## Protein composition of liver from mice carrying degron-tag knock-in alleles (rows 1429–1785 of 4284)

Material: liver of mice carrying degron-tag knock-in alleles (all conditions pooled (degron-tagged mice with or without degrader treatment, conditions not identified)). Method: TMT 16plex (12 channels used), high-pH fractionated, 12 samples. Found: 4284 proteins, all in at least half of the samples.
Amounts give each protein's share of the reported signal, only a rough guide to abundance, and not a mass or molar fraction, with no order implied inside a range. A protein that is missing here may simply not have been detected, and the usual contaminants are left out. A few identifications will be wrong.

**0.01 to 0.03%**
Gene,Accession,Protein
Abcb7,Q61102,"Iron-sulfur clusters transporter ABCB7, mitochondrial"
Abhd11,Q8K4F5,sn-1-specific diacylglycerol lipase ABHD11
Abhd6,Q8R2Y0,Monoacylglycerol lipase ABHD6
Acat2,Q8CAY6,"Acetyl-CoA acetyltransferase, cytosolic"
Acmsd,Q8R519,2-amino-3-carboxymuconate-6-semialdehyde decarboxylase
Acot13,Q9CQR4,Acyl-coenzyme A thioesterase 13
Acot3,Q9QYR7,Acyl-coenzyme A thioesterase 3
Acot7,Q91V12,Cytosolic acyl coenzyme A thioester hydrolase
Acsf3,Q3URE1,"Malonate--CoA ligase ACSF3, mitochondrial"
Adi1,Q99JT9,Acireductone dioxygenase
Aifm2,Q8BUE4,Ferroptosis suppressor protein 1
Aldoc,P05063,Fructose-bisphosphate aldolase C
Alyref,O08583,THO complex subunit 4
Ambp,Q07456,Protein AMBP
Ampd2,Q9DBT5,AMP deaminase 2
Amt,Q8CFA2,"Aminomethyltransferase, mitochondrial"
Ank1,Q02357,Ankyrin-1
Api5,O35841,Apoptosis inhibitor 5
Asah1,Q9WV54,Acid ceramidase
Asgr2,P24721,Asialoglycoprotein receptor 2
Aspg,A0JNU3,60 kDa lysophospholipase
Atg3,Q9CPX6,Ubiquitin-like-conjugating enzyme ATG3
Atp5f1d,Q9D3D9,"ATP synthase F(1) complex subunit delta, mitochondrial"
Atp5f1e,P56382,"ATP synthase F(1) complex subunit epsilon, mitochondrial"
Atp5me,Q06185,"ATP synthase F(0) complex subunit e, mitochondrial"
Atp5mk,Q78IK2,"ATP synthase F(0) complex subunit k, mitochondrial"
Atp6v1b2,P62814,"V-type proton ATPase subunit B, brain isoform"
Atxn2l,Q7TQH0,Ataxin-2-like protein
Azgp1,Q64726,Zinc-alpha-2-glycoprotein
Bche,Q03311,Cholinesterase
Bin1,O08539,Myc box-dependent-interacting protein 1
Bola1,Q9D8S9,BolA-like protein 1
Bola3,Q8CEI1,BolA-like protein 3
Btf3,Q64152,Transcription factor BTF3
C1rl,Q3UZ09,Complement C1r subcomponent-like protein
C2cd2,E9Q3C1,C2 domain-containing protein 2
C4bpa,P08607,C4b-binding protein
Cad,B2RQC6,Multifunctional protein CAD
Casp3,P70677,Caspase-3
Casp6,O08738,Caspase-6
Casp8,O89110,Caspase-8
Cd1d1/Cd1d2,P11609,Antigen-presenting glycoprotein CD1d1
Cd36,Q08857,Platelet glycoprotein 4
Cdc37,Q61081,Hsp90 co-chaperone Cdc37
Cdh1,P09803,Cadherin-1
Cdo1,P60334,Cysteine dioxygenase type 1
Cfhr4,E9Q8B5,Complement factor H-related 4
Cgn,P59242,Cingulin
Cgnl1,Q6AW69,Cingulin-like protein 1
Chmp1b1/Chmp1b2,Q99LU0,Charged multivesicular body protein 1B1
Chordc1,Q9D1P4,Cysteine and histidine-rich domain-containing protein 1
Ciapin1,Q8WTY4,Anamorsin
Cisd2,Q9CQB5,CDGSH iron-sulfur domain-containing protein 2
Cisd3,B1AR13,"CDGSH iron-sulfur domain-containing protein 3, mitochondrial"
Clec4f,P70194,C-type lectin domain family 4 member F
Clip1,Q922J3,CAP-Gly domain-containing linker protein 1
Clptm1,Q8VBZ3,Putative lipid scramblase CLPTM1
Cltb,Q6IRU5,Clathrin light chain B
Clu,Q06890,Clusterin
Cmah,Q61419,Cytidine monophosphate-N-acetylneuraminic acid hydroxylase
Cnbp,P53996,CCHC-type zinc finger nucleic acid binding protein
Cnn3,Q9DAW9,Calponin-3
Coa6,Q8BGD8,Cytochrome c oxidase assembly factor 6 homolog
Col18a1,P39061,Collagen alpha-1(XVIII) chain
Col1a2,Q01149,Collagen alpha-2(I) chain
Cope,O89079,Coatomer subunit epsilon
Copg2,Q9QXK3,Coatomer subunit gamma-2
Cops3,O88543,COP9 signalosome complex subunit 3
Cops6,O88545,COP9 signalosome complex subunit 6
Coro1c,Q9WUM4,Coronin-1C
Cox6a1,P43024,"Cytochrome c oxidase subunit 6A1, mitochondrial"
Cox7a2l,Q61387,"Cytochrome c oxidase subunit 7A2-like, mitochondrial"
Cpped1,Q8BFS6,Serine/threonine-protein phosphatase CPPED1
Crip2,Q9DCT8,Cysteine-rich protein 2
Crkl,P47941,Crk-like protein
Crym,O54983,Ketimine reductase mu-crystallin
Csk,P41241,Tyrosine-protein kinase CSK
Csnk2a1,Q60737,Casein kinase II subunit alpha
Csrp3,P50462,Cysteine and glycine-rich protein 3
Cstb,Q62426,Cystatin-B
Ctsf,Q9R013,Cathepsin F
Ctsl,P06797,Procathepsin L
Cul2,Q9D4H8,Cullin-2
Cul3,Q9JLV5,Cullin-3
Cutc,Q9D8X1,Copper homeostasis protein cutC homolog
Cxadr,P97792,Coxsackievirus and adenovirus receptor homolog
Cyp2c50,Q91X77,Cytochrome P450 2C50
Cyp4a10,O88833,Cytochrome P450 4A10
Cyp7b1,Q60991,Cytochrome P450 7B1
D2hgdh,Q8CIM3,"D-2-hydroxyglutarate dehydrogenase, mitochondrial"
Dazap1,Q9JII5,DAZ-associated protein 1
Dbnl,Q62418,Drebrin-like protein
Dctn1,O08788,Dynactin subunit 1
Dctn2,Q99KJ8,Dynactin subunit 2
Ddx3y,Q62095,ATP-dependent RNA helicase DDX3Y
Ddx6,P54823,Probable ATP-dependent RNA helicase DDX6
Dek,Q7TNV0,Protein DEK
Dera,Q91YP3,Deoxyribose-phosphate aldolase
Dhcr7,O88455,7-dehydrocholesterol reductase
Dhrs11,Q3U0B3,Dehydrogenase/reductase SDR family member 11
Dhrs7,Q9CXR1,Dehydrogenase/reductase SDR family member 7
Dkc1,Q9ESX5,H/ACA ribonucleoprotein complex subunit DKC1
Dnajb1,Q9QYJ3,DnaJ homolog subfamily B member 1
Dnajb12,Q9QYI4,DnaJ homolog subfamily B member 12
Dnajc11,Q5U458,DnaJ homolog subfamily C member 11
Dpm1,O70152,Dolichol-phosphate mannosyltransferase subunit 1
Dpp7,Q9ET22,Dipeptidyl peptidase 2
Drg1,P32233,Developmentally-regulated GTP-binding protein 1
Dtx3l,Q3UIR3,E3 ubiquitin-protein ligase DTX3L
Dtymk,P97930,Thymidylate kinase
Dynll2,Q9D0M5,"Dynein light chain 2, cytoplasmic"
Echdc2,Q3TLP5,"Enoyl-CoA hydratase domain-containing protein 2, mitochondrial"
Ecpas,Q6PDI5,Proteasome adapter and scaffold protein ECM29
Eif2b3,B1AUN2,Translation initiation factor eIF2B subunit gamma
Eif4a3,Q91VC3,Eukaryotic initiation factor 4A-III
Eif4h,Q9WUK2,Eukaryotic translation initiation factor 4H
Erc1,Q99MI1,ELKS/Rab6-interacting/CAST family member 1
Ergic1,Q9DC16,Endoplasmic reticulum-Golgi intermediate compartment protein 1
Etnk2,A7MCT6,Ethanolamine kinase 2
Fabp4,P04117,"Fatty acid-binding protein, adipocyte"
Fads1,Q920L1,Acyl-CoA (8-3)-desaturase
Fdx1,P46656,"Adrenodoxin, mitochondrial"
Fetub,Q9QXC1,Fetuin-B
Fis1,Q9CQ92,Mitochondrial fission 1 protein
Flii,Q9JJ28,Protein flightless-1 homolog
Flot2,Q60634,Flotillin-2
Fmo2,Q8K2I3,Dimethylaniline monooxygenase [N-oxide-forming] 2
Fmo4,Q8VHG0,Dimethylaniline monooxygenase [N-oxide-forming] 4
Fubp1,Q91WJ8,Far upstream element-binding protein 1
G3bp2,P97379,Ras GTPase-activating protein-binding protein 2
G6pdx,Q00612,Glucose-6-phosphate 1-dehydrogenase X
Gas2,P11862,Growth arrest-specific protein 2
Gchfr,P99025,GTP cyclohydrolase 1 feedback regulatory protein
Glg1,Q61543,Golgi apparatus protein 1
Glrx,Q9QUH0,Glutaredoxin-1
Gna11,P21278,Guanine nucleotide-binding protein subunit alpha-11
Gnb1,P62874,Guanine nucleotide-binding protein G(I)/G(S)/G(T) subunit beta-1
Golga2,Q921M4,Golgin subfamily A member 2
Golga3,P55937,Golgin subfamily A member 3
Gsdmd,Q9D8T2,Gasdermin-D
Gstm5,P48774,Glutathione S-transferase Mu 5
H2ac21,Q64522,Histone H2A type 2-B
Hars1,Q61035,"Histidine--tRNA ligase, cytoplasmic"
Hdhd3,Q9CYW4,Haloacid dehalogenase-like hydrolase domain-containing protein 3
Hectd1,Q69ZR2,E3 ubiquitin-protein ligase HECTD1
Helz2,E9QAM5,3'-5' exoribonuclease HELZ2
Hmgb2,P30681,High mobility group protein B2
Hmox2,O70252,Heme oxygenase 2
Hnrnph2,P70333,Heterogeneous nuclear ribonucleoprotein H2
Hnrnpr,Q8VHM5,Heterogeneous nuclear ribonucleoprotein Q
Hpcal1,P62748,Hippocalcin-like protein 1
Hpgd,Q8VCC1,15-hydroxyprostaglandin dehydrogenase [NAD(+)]
Hras,Q61411,GTPase HRas
Hs1bp3,Q3TC93,HCLS1-binding protein 3
Hsd17b7,O88736,3-keto-steroid reductase/17-beta-hydroxysteroid dehydrogenase 7
Hspa4l,P48722,Heat shock 70 kDa protein 4L
Htatip2,Q9Z2G9,Protein HTATIP2
Htra2,Q9JIY5,"Serine protease HTRA2, mitochondrial"
Igbp1,Q61249,Immunoglobulin-binding protein 1
Ighg2c,P01864,Ig gamma-2A chain C region secreted form
Ilf2,Q9CXY6,Interleukin enhancer-binding factor 2
Ilf3,Q9Z1X4,Interleukin enhancer-binding factor 3
Ilvbl,Q8BU33,2-hydroxyacyl-CoA lyase 2
Ipo7,Q9EPL8,Importin-7
Irf3,P70671,Interferon regulatory factor 3
Itga1,Q3V3R4,Integrin alpha-1
Itga5,P11688,Integrin alpha-5
Itih1,Q61702,Inter-alpha-trypsin inhibitor heavy chain H1
Kank2,Q8BX02,KN motif and ankyrin repeat domain-containing protein 2
Lamp1,P11438,Lysosome-associated membrane glycoprotein 1
Lamp2,P17047,Lysosome-associated membrane glycoprotein 2
Larp1,Q6ZQ58,La-related protein 1
Larp4,Q8BWW4,La-related protein 4
Ldlr,P35951,Low-density lipoprotein receptor
Lgals1,P16045,Galectin-1
Lgals3bp,Q07797,Galectin-3-binding protein
Lgmn,O89017,Legumain
Lsr,Q99KG5,Lipolysis-stimulated lipoprotein receptor
Luc7l2,Q7TNC4,Putative RNA-binding protein Luc7-like 2
Lypla2,Q9WTL7,Acyl-protein thioesterase 2
Map2k1,P31938,Dual specificity mitogen-activated protein kinase kinase 1
Map2k4,P47809,Dual specificity mitogen-activated protein kinase kinase 4
Mat2a,Q3THS6,S-adenosylmethionine synthase isoform type-2
Mcat,Q8R3F5,"Malonyl-CoA-acyl carrier protein transacylase, mitochondrial"
Mcts1/Mcts2,Q9DB27,Malignant T-cell-amplified sequence 1
Memo1,Q91VH6,Protein MEMO1
Metap1,Q8BP48,Methionine aminopeptidase 1
Metap2,O08663,Methionine aminopeptidase 2
Mgll,O35678,Monoglyceride lipase
Mindy1,Q76LS9,Ubiquitin carboxyl-terminal hydrolase MINDY-1
Mlec,Q6ZQI3,Malectin
Mov10,P23249,Putative helicase MOV-10
Mpc1,P63030,Mitochondrial pyruvate carrier 1
Mpc2,Q9D023,Mitochondrial pyruvate carrier 2
Mri1,Q9CQT1,Methylthioribose-1-phosphate isomerase
Mrpl12,Q9DB15,Large ribosomal subunit protein bL12m
Mrpl28,Q9D1B9,Large ribosomal subunit protein bL28m
Mrpl45,Q9D0Q7,Large ribosomal subunit protein mL45
Mrpl46,Q9EQI8,Large ribosomal subunit protein mL46
Mrps35,Q8BJZ4,Small ribosomal subunit protein mS35
Mrps9,Q9D7N3,Small ribosomal subunit protein uS9m
Mtap,Q9CQ65,S-methyl-5'-thioadenosine phosphorylase
Mtdh,Q80WJ7,Protein LYRIC
Mtx1,P47802,Metaxin-1
Mtx2,O88441,Metaxin-2
Mvk,Q9R008,Mevalonate kinase
Myg1,Q9JK81,MYG1 exonuclease
Myh14,Q6URW6,Myosin-14
Myo1e,E9Q634,Unconventional myosin-Ie
Naca,P70670,"Nascent polypeptide-associated complex subunit alpha, muscle-specific form"
Naglu,O88325,Alpha-N-acetylglucosaminidase
Nap1l1,P28656,Nucleosome assembly protein 1-like 1
Nap1l4,Q78ZA7,Nucleosome assembly protein 1-like 4
Napg,Q9CWZ7,Gamma-soluble NSF attachment protein
Naxd,Q9CZ42,ATP-dependent (S)-NAD(P)H-hydrate dehydratase
Nceh1,Q8BLF1,Neutral cholesterol ester hydrolase 1
Ncln,Q8VCM8,BOS complex subunit NCLN
Ndufa11,Q9D8B4,NADH dehydrogenase [ubiquinone] 1 alpha subcomplex subunit 11
Ndufa6,Q9CQZ5,NADH dehydrogenase [ubiquinone] 1 alpha subcomplex subunit 6
Ndufb11,O09111,"NADH dehydrogenase [ubiquinone] 1 beta subcomplex subunit 11, mitochondrial"
Nedd4,P46935,E3 ubiquitin-protein ligase NEDD4
Nfs1,Q9Z1J3,Cysteine desulfurase
Nln,Q91YP2,"Neurolysin, mitochondrial"
Nono,Q99K48,Non-POU domain-containing octamer-binding protein
Npepps,Q11011,Puromycin-sensitive aminopeptidase
Nt5c,Q9JM14,"5'(3')-deoxyribonucleotidase, cytosolic type"
Nt5c3a,Q9D020,Cytosolic 5'-nucleotidase 3A
Orm1,Q60590,Alpha-1-acid glycoprotein 1
Osbpl1a,Q91XL9,Oxysterol-binding protein-related protein 1
Ostf1,Q62422,Osteoclast-stimulating factor 1
Oxnad1,Q8VE38,Oxidoreductase NAD-binding domain-containing protein 1
Pafah2,Q8VDG7,"Platelet-activating factor acetylhydrolase 2, cytoplasmic"
Parp1,P11103,Poly [ADP-ribose] polymerase 1
Parva,Q9EPC1,Alpha-parvin
Pcbp2,Q61990,Poly(rC)-binding protein 2
Pdap1,Q3UHX2,28 kDa heat- and acid-stable phosphoprotein
Pdcd4,Q61823,Programmed cell death protein 4
Pdcd6,P12815,Programmed cell death protein 6
Pdgfrb,P05622,Platelet-derived growth factor receptor beta
Pdhx,Q8BKZ9,"Pyruvate dehydrogenase protein X component, mitochondrial"
Pdk2,Q9JK42,"[Pyruvate dehydrogenase (acetyl-transferring)] kinase isozyme 2, mitochondrial"
Pex16,Q91XC9,Peroxisomal membrane protein PEX16
Pex3,Q9QXY9,Peroxisomal biogenesis factor 3
Pfdn2,O70591,Prefoldin subunit 2
Pfkfb1,P70266,"6-phosphofructo-2-kinase/fructose-2,6-bisphosphatase 1"
Phyhd1,Q9DB26,Phytanoyl-CoA dioxygenase domain-containing protein 1
Pir,Q9D711,Pirin
Pitpna,P53810,Phosphatidylinositol transfer protein alpha isoform
Plbd1,Q8VCI0,Phospholipase B-like 1
Plxnb2,B2RXS4,Plexin-B2
Ppcs,Q8VDG5,Phosphopantothenate--cysteine ligase
Ppox,P51175,Protoporphyrinogen oxidase
Ppp1r7,Q3UM45,Protein phosphatase 1 regulatory subunit 7
Ppp5c,Q60676,Serine/threonine-protein phosphatase 5
Prkar2a,P12367,cAMP-dependent protein kinase type II-alpha regulatory subunit
Prpsap1,Q9D0M1,Phosphoribosyl pyrophosphate synthase-associated protein 1
Psip1,Q99JF8,PC4 and SFRS1-interacting protein
Psmb9,P28076,Proteasome subunit beta type-9
Psmd14,O35593,26S proteasome non-ATPase regulatory subunit 14
Ptcd3,Q14C51,Small ribosomal subunit protein mS39
Ptges2,Q8BWM0,Prostaglandin E synthase 2
Ptpa,P58389,Serine/threonine-protein phosphatase 2A activator
Ptrh2,Q8R2Y8,"Peptidyl-tRNA hydrolase 2, mitochondrial"
Puf60,Q3UEB3,Poly(U)-binding-splicing factor PUF60
Q5EBG8,Q5EBG8,Uncharacterized protein C1orf50 homolog
Rab5c,P35278,Ras-related protein Rab-5C
Rabggta,Q9JHK4,Geranylgeranyl transferase type-2 subunit alpha
Rala,P63321,Ras-related protein Ral-A
Ranbp1,P34022,Ran-specific GTPase-activating protein
Rangap1,P46061,Ran GTPase-activating protein 1
Rbbp4,Q60972,Histone-binding protein RBBP4
Rbp4,Q00724,Retinol-binding protein 4
Rbpms2,Q8VC52,RNA-binding protein with multiple splicing 2
Retsat,Q64FW2,"All-trans-retinol 13,14-reductase"
Rnf114,Q9ET26,E3 ubiquitin-protein ligase RNF114
Rpl31,P62900,Large ribosomal subunit protein eL31
Rpl34,Q9D1R9,Large ribosomal subunit protein eL34
Rpl35a,O55142,Large ribosomal subunit protein eL33
Rps26,P62855,Small ribosomal subunit protein eS26
Rtn4ip1,Q924D0,"NAD(P)H oxidoreductase RTN4IP1, mitochondrial"
Ruvbl1,P60122,RuvB-like 1
Ruvbl2,Q9WTM5,RuvB-like 2
S100a10,P08207,Protein S100-A10
Sdf2l1,Q9ESP1,Stromal cell-derived factor 2-like protein 1
Sec13,Q9D1M0,Protein SEC13 homolog
Selenoo,Q9DBC0,"Protein adenylyltransferase SelO, mitochondrial"
Sephs1,Q8BH69,"Selenide, water dikinase 1"
Septin9,Q80UG5,Septin-9
Serpinf2,Q61247,Alpha-2-antiplasmin
Sf3a3,Q9D554,Splicing factor 3A subunit 3
Sfxn2,Q925N2,Sideroflexin-2
Sh3bgrl2,Q8BG73,SH3 domain-binding glutamic acid-rich-like protein 2
Sirt2,Q8VDQ8,NAD-dependent protein deacetylase sirtuin-2
Skp1,Q9WTX5,S-phase kinase-associated protein 1
Slc25a4,P48962,ADP/ATP translocase 1
Slc2a2,P14246,"Solute carrier family 2, facilitated glucose transporter member 2"
Slc38a3,Q9DCP2,Sodium-coupled neutral amino acid transporter 3
Slmap,Q3URD3,Sarcolemmal membrane-associated protein
Smc3,Q9CW03,Structural maintenance of chromosomes protein 3
Snrpa,Q62189,U1 small nuclear ribonucleoprotein A
Snx6,Q6P8X1,Sorting nexin-6
Spag9,Q58A65,C-Jun-amino-terminal kinase-interacting protein 4
Spryd4,Q91WK1,SPRY domain-containing protein 4
Sri,Q6P069,Sorcin
Srrt,Q99MR6,Serrate RNA effector molecule homolog
Ssr1,Q9CY50,Translocon-associated protein subunit alpha
Stau1,Q9Z108,Double-stranded RNA-binding protein Staufen homolog 1
Stbd1,Q8C7E7,Starch-binding domain-containing protein 1
Sugt1,Q9CX34,Protein SGT1 homolog
Supt16h,Q920B9,FACT complex subunit SPT16
Syap1,Q9D5V6,Synapse-associated protein 1
Synj2bp,Q9D6K5,Synaptojanin-2-binding protein
Taok3,Q8BYC6,Serine/threonine-protein kinase TAO3
Tapbp,Q9R233,Tapasin
Tbcb,Q9D1E6,Tubulin-folding cofactor B
Tbcel,Q8C5W3,Tubulin-specific chaperone cofactor E-like protein
Tcerg1,Q8CGF7,Transcription elongation regulator 1
Thnsl2,Q80W22,Threonine synthase-like 2
Thrsp,Q62264,Thyroid hormone-inducible hepatic protein
Timm50,Q9D880,Mitochondrial import inner membrane translocase subunit TIM50
Tln2,Q71LX4,Talin-2
Tm9sf2,P58021,Transmembrane 9 superfamily member 2
Tm9sf3,Q9ET30,Transmembrane 9 superfamily member 3
Tmed10,Q9D1D4,Transmembrane emp24 domain-containing protein 10
Tmed2,Q9R0Q3,Transmembrane emp24 domain-containing protein 2
Tmed5,Q9CXE7,Transmembrane emp24 domain-containing protein 5
Tmsb4x,P20065,Thymosin beta-4
Tmx1,Q8VBT0,Thioredoxin-related transmembrane protein 1
Tomm40,Q9QYA2,Mitochondrial import receptor subunit TOM40 homolog
Top2b,Q64511,DNA topoisomerase 2-beta
Tor1aip2,Q8BYU6,Torsin-1A-interacting protein 2
Tpd52l2,Q9CYZ2,Tumor protein D54
Trim28,Q62318,Transcription intermediary factor 1-beta
Trip11,E9Q512,Thyroid hormone receptor interactor 11
Tsfm,Q9CZR8,"Elongation factor Ts, mitochondrial"
Tubb5,P99024,Tubulin beta-5 chain
Tut7,Q5BLK4,Terminal uridylyltransferase 7
Tymp,Q99N42,Thymidine phosphorylase
U2af1,Q9D883,Splicing factor U2AF 35 kDa subunit
U2af2,P26369,Splicing factor U2AF 65 kDa subunit
Uap1,Q91YN5,UDP-N-acetylhexosamine pyrophosphorylase
Ube2n,P61089,Ubiquitin-conjugating enzyme E2 N
Ubxn1,Q922Y1,UBX domain-containing protein 1
Uchl5,Q9WUP7,Ubiquitin carboxyl-terminal hydrolase isozyme L5
Ufc1,Q9CR09,Ubiquitin-fold modifier-conjugating enzyme 1
Umps,P13439,Uridine 5'-monophosphate synthase
Uqcr10,Q8R1I1,Cytochrome b-c1 complex subunit 9
Urad,Q283N4,2-oxo-4-hydroxy-4-carboxy-5-ureidoimidazoline decarboxylase
Urod,P70697,Uroporphyrinogen decarboxylase
Usp10,P52479,Ubiquitin carboxyl-terminal hydrolase 10
Usp15,Q8R5H1,Ubiquitin carboxyl-terminal hydrolase 15
Usp19,Q3UJD6,Ubiquitin carboxyl-terminal hydrolase 19
Vtn,P29788,Vitronectin
Wars1,P32921,"Tryptophan--tRNA ligase, cytoplasmic"
Washc2,Q6PGL7,WASH complex subunit 2
Ywhah,P68510,14-3-3 protein eta
Zc3hav1,Q3UPF5,Zinc finger CCCH-type antiviral protein 1